Title: B6TFF6, Enoyl-[acyl-carrier-protein] reductase, Zea mays

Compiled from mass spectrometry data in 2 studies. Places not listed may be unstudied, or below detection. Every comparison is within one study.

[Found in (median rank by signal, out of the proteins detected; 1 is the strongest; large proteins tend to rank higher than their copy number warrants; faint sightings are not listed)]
- embryo: #320 of 1700 (1 study)
- root: #680 of 5200 (1 study)

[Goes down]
- callus induced in culture from immature zygotic embryos of maize Tuxpeño VS-535 vs immature zygotic embryos of maize Tuxpeño VS-535; callus induced from immature embryo (one month) vs immature embryo: 7.9x (n=3)